**Aldehyde dehydrogenase family 16 member A1 (APZ42_019851) in Daphnia magna**

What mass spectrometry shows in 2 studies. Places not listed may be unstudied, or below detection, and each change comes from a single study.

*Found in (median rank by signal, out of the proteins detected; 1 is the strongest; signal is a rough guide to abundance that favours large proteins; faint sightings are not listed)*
  whole body: rank 950 of 4400 (1 study)
  whole organism: rank 1100 of 2300 (1 study)
  gut: rank 2300 of 5000 (1 study)